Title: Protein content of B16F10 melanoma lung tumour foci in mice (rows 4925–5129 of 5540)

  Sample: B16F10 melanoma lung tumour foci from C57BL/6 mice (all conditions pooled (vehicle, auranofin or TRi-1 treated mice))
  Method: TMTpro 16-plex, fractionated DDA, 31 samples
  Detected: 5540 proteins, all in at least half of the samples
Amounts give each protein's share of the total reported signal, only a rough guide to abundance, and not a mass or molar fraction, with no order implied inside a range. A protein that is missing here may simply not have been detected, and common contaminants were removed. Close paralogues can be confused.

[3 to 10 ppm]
  Aatf [Q9JKX4]
  Accs [A2AIG8]
  Adcy4 [Q91WF3]
  Adcy7 [P51829]
  Afap1l1 [Q8BZI0]
  Amfr [Q9R049]
  Angptl2/Angptl1 [Q9R045]
  Arhgap21 [Q6DFV3]
  Arhgef10l [A2AWP8]
  Atg16l1 [Q8C0J2]
  Atg2b [Q80XK6]
  Atp1a3 [Q6PIC6]
  B3glct [Q8BHT6]
  B4galt1 [P15535]
  Bloc1s2 [Q9CWG9]
  Bmpr2 [O35607]
  Bud23 [Q9CY21]
  Camsap1 [A2AHC3]
  Casc3 [Q8K3W3]
  Cd302 [Q9DCG2]
  Cdh2/Cdh4 [P15116]
  Cdkn2aipnl [Q9D211]
  Cebpz [P53569]
  Ces2e/Ces2c [Q8BK48]
  Ciao3 [Q7TMW6]
  Cib1 [Q9Z0F4]
  Cip2a [Q8BWY9]
  Coa6 [Q8BGD8]
  Cops7b [Q8BV13]
  Cyth4 [Q80YW0]
  Dck [P43346]
  Def6 [Q8C2K1]
  Dhx34 [Q9DBV3]
  Dnajc21 [E9Q8D0]
  Dok3 [Q9QZK7]
  Dop1b [Q3UHQ6]
  Dph2 [Q9CR25]
  Dph6 [Q9CQ28]
  Dpp8 [Q80YA7]
  Echdc3 [Q9D7J9]
  Eef1akmt1 [Q9CY45]
  Eef2k [O08796]
  Ehhadh [Q9DBM2]
  Elp5 [Q99L85]
  Eml3 [Q8VC03]
  Epha3 [P29319]
  Erf [P70459]
  Exoc6b [A6H5Z3]
  Exog [Q8C163]
  Fadd [Q61160]
  Fchsd2 [Q3USJ8]
  Fdft1 [P53798]
  Fetub [Q9QXC1]
  Flcn [Q8QZS3]
  Fry [E9Q8I9]
  Galnt7 [Q80VA0]
  Gemin7 [Q9CWY4]
  Gfer [P56213]
  Ggt1 [Q60928]
  Ggt7 [Q99JP7]
  Gimap9 [G3X987]
  Gmpr [Q9DCZ1]
  Gng7 [Q61016]
  Gnptg [Q6S5C2]
  Gpcpd1 [Q8C0L9]
  Gpld1 [O70362]
  Gtf2e1 [Q9D0D5]
  Guf1 [Q8C3X4]
  Haus1 [Q8BHX1]
  Haus5 [Q9D786]
  Haus7 [Q8BKT8]
  Hdac10 [Q6P3E7]
  Hdac6 [Q9Z2V5]
  Heatr6 [Q6P1G0]
  Herc2 [Q4U2R1]
  Hikeshi [Q9DD02]
  Hook2 [Q7TMK6]
  Hsf1 [P38532]
  Hycc1/Hycc2 [Q6P9N1]
  Ints7 [Q7TQK1]
  Ipo13 [Q8K0C1]
  Itpk1 [Q8BYN3]
  Katna1 [Q9WV86]
  Kif1c [O35071]
  Kyat1 [Q8BTY1]
  Lacc1 [Q8BZT9]
  Lbh [Q9CX60]
  Lcp2 [Q60787]
  Lig3 [P97386]
  Lipt2 [Q9D009]
  Lonp2 [Q9DBN5]
  Lrp6 [O88572]
  Ly9 [Q01965]
  Lztr1 [Q9CQ33]
  Map7 [O88735]
  Mapkapk3 [Q3UMW7]
  Mbd1 [Q9Z2E2]
  Mettl16 [Q9CQG2]
  Mrm1 [Q99J25]
  Mta3 [Q924K8]
  Mtmr6 [Q8VE11]
  Nav1 [Q8CH77]
  Ndel1 [Q9ERR1]
  Ndst1 [Q3UHN9]
  Ndufaf1 [Q9CWX2]
  Nectin1 [Q9JKF6]
  Nfix [P70257]
  Nle1 [Q8VEJ4]
  Notch2 [O35516]
  Nudt7 [Q99P30]
  Oscp1 [Q8BHW2]
  Phactr4 [Q501J7]
  Pi4k2b [Q8CBQ5]
  Pi4kb [Q8BKC8]
  Pla2g6 [P97819]
  Plscr4 [P58196]
  Pnpo [Q91XF0]
  Polr1a [O35134]
  Ppil3 [Q9D6L8]
  Prkag2 [Q91WG5]
  Psen1 [P49769]
  Ptp4a2 [O70274]
  Ptpn14 [Q62130]
  Ptrhd1 [D3Z4S3]
  Rabggtb [P53612]
  Rapgef4 [Q9EQZ6]
  Rbm19 [Q8R3C6]
  Rbm33 [Q9CXK9]
  Rbp4 [Q00724]
  Rchy1 [Q9CR50]
  Rcl1 [Q9JJT0]
  Rnf123 [Q5XPI3]
  Rprd1a [Q8VDS4]
  Rtkn2 [Q14B46]
  Rwdd4 [Q9CPR1]
  Scrn3 [Q3TMH2]
  Selenok [Q9JLJ1]
  Sephs2 [P97364]
  Setd7 [Q8VHL1]
  Sh2b1 [Q91ZM2]
  Sh3d19 [Q91X43]
  Smarcad1 [Q04692]
  Smg9 [Q9DB90]
  Smpdl3b [P58242]
  Smtn [Q921U8]
  Snx18 [Q91ZR2]
  Snx19 [Q6P4T1]
  Stk17b [Q8BG48]
  Stx16 [Q8BVI5]
  Synj2 [Q9D2G5]
  Synrg [Q5SV85]
  Taf6 [Q62311]
  Taf9/Taf9b [Q8VI33]
  Tatdn1 [Q6P8M1]
  Tcp11l1 [Q8BTG3]
  Tead3/Tead1/Tead2 [P70210]
  Tefm [Q5SSK3]
  Tek [Q02858]
  Tjap1 [Q9DCD5]
  Tmem115 [Q9WUH1]
  Tmem120a [Q8C1E7]
  Tmem176a [Q9DCS1]
  Tor1b [Q9ER41]
  Tpst1 [O70281]
  Traf2 [P39429]
  Trim2 [Q9ESN6]
  Trim56 [Q80VI1]
  Trmt6 [Q8CE96]
  Trmt61a [Q80XC2]
  Tut7 [Q5BLK4]
  Twsg1 [Q9EP52]
  Txndc11 [Q8K2W3]
  Tyms [P07607]
  Vps37c [Q8R105]
  Vps8 [Q0P5W1]
  Wdr47 [Q8CGF6]
  Wdr70 [Q3TWF6]
  Wfs1 [P56695]
  Yif1b [Q9CX30]
  Zfyve1 [Q810J8]
  Zfyve26 [Q5DU37]
  Zmynd11 [Q8R5C8]
  Znf629 [Q6A085]

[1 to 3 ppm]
  Adamts1 [P97857]
  Alg1 [Q921Q3]
  Arhgap27 [A2AB59]
  Arhgap6 [O54834]
  Ccnh [Q61458]
  Gnpnat1 [Q9JK38]
  Ikzf3 [O08900]
  Mepce [Q8K3A9]
  Nacc1 [Q7TSZ8]
  Nbn [Q9R207]
  Nos3 [P70313]
  Npr3 [P70180]
  Plekha8 [Q80W71]
  Plk1 [Q07832]
  Ptpre [P49446]
  Retreg3 [Q9CQV4]
  Selenon [D3Z2R5]
  Slc25a17 [O70579]
  Tor4a [Q8BH02]
  Tspan9 [Q8BJU2]
  Ttc21b [Q0HA38]
  Ubqln2 [Q9QZM0]